# Equus caballus SPI2, Alpha-1-antitrypsin

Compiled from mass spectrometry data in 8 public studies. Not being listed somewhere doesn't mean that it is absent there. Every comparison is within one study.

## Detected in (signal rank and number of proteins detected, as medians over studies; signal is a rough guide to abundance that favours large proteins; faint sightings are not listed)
peritoneal fluid — rank 5 of 100 (1 study)
common digital extensor tendon — rank 32 of 3800 (1 study)
deep digital flexor tendon — rank 35 of 3900 (1 study)
superficial digital flexor tendon — rank 43 of 4600 (1 study)
left atrium — rank 54 of 3100 (3 studies, 22 to 250)
blood plasma — rank 16 of 130 (1 study)
right atrium — rank 120 of 3900 (2 studies, 46 to 190)
articular cartilage — rank 110 of 3000 (1 study)
left ventricle — rank 200 of 3600 (2 studies, 110 to 300)
right ventricle — rank 240 of 4600 (1 study)
dental pulp — rank 140 of 880 (1 study)